**Succinate dehydrogenase flavoprotein subunit (sdhA), Pseudomonas putida [Q88FA7]**

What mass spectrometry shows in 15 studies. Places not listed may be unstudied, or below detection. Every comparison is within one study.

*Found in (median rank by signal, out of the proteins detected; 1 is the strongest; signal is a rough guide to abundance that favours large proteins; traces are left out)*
• cultured cells: rank 82 of 2000 (14 studies, middle half 67 to 110)

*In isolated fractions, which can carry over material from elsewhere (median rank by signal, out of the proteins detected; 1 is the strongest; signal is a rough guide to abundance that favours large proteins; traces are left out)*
• cultured cells, membranes: rank 57 of 2400 (1 study)

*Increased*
• L-malate added to D-alanine vs D-alanine alone — engineered Pseudomonas putida KT2440 strain grown in M9 minimal medium — 1.5x (n=3)
• acetate vs glucose as carbon source — Pseudomonas putida KT2440 wild-type strain cultures — 1.6x (n=3)
• glucose with acetate vs glucose alone — Pseudomonas putida KT2440 wild-type strain cultures — 1.8x (n=3)
• high sugar mixture vs glucose minimal medium, evolved strain LSM1 — cells of engineered Pseudomonas putida KT2440 strains — 1.7x (n=4)
• acetate vs glucose as sole carbon source — rhamnolipid-producing Pseudomonas putida JAG1 (KT2440 derivative) cells grown in M9 mineral medium — 2.4x (n=5)

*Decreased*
• CRISPRi PP_0368+PP_0812+PP_0814 vs control strain — Pseudomonas putida KT2440 CRISPRi strains engineered for isoprenol production — 1.5x (n=3)
• CRISPRi PP_0751+PP_4191 vs control strain — Pseudomonas putida KT2440 CRISPRi strains engineered for isoprenol production — 1.7x (n=3)
• CRISPRi PP_0751+PP_4192 vs control strain — Pseudomonas putida KT2440 CRISPRi strains engineered for isoprenol production — 2.4x (n=3)
• CRISPRi PP_0812+PP_0813+PP_1317 vs control strain — Pseudomonas putida KT2440 CRISPRi strains engineered for isoprenol production — 1.7x (n=3)
• CRISPRi PP_0812+PP_0813+PP_4189 vs control strain — Pseudomonas putida KT2440 CRISPRi strains engineered for isoprenol production — 1.9x (n=3)